Triticum aestivum A0A3B6QC70 Uncharacterized protein

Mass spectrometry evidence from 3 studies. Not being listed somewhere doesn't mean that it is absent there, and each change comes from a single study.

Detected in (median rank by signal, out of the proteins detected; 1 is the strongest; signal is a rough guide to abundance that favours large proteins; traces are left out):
• yeast bread (Triticum aestivum with Saccharomyces cerevisiae)  #670 of 1400 (1 study)
• wheat flour  #830 of 1900 (1 study)
• sourdough (microbial community with Triticum aestivum)  #960 of 2500 (1 study)
• sourdough bread (microbial community with Triticum aestivum)  #890 of 1800 (1 study)
• root  #2500 of 6100 (1 study)

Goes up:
• leaves of hydroponically grown wheat seedlings (cultivar Leningradskaya 6); drought (20% PEG-6000, 8 days) vs control: 2× (n=3)